Title: TUBGCP3 Gamma-tubulin complex component, Sus scrofa

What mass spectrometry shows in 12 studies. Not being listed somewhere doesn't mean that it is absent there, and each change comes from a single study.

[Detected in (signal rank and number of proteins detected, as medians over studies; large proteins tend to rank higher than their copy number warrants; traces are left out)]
* anterior pituitary cells [#2000 of 6400 (1 study)]
* artery [#1200 of 2100 (1 study)]
* granulosa cells [#1600 of 3700 (2 studies, 1300 to 1900)]
* pancreatic ductal organoids [#2700 of 8300 (1 study)]
* peripheral blood mononuclear cells [#1900 of 2800 (1 study)]
* left atrium [#3000 of 5200 (1 study)]
* lung [#3400 of 6100 (1 study)]
* longissimus dorsi muscle [#3200 of 5100 (1 study)]
* right ventricle [#3300 of 5000 (1 study)]
* left ventricle [#3300 of 5000 (1 study)]
* endometrium [#3400 of 5100 (1 study)]
* pancreas [#3900 of 6500 (2 studies, 3100 to 4600)]
* right atrium [#3500 of 5200 (1 study)]

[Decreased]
* longissimus dorsi muscle of large-body Lijiang pigs; 6 months vs 0 months old, large-body Lijiang pigs: 2.7x (n=3)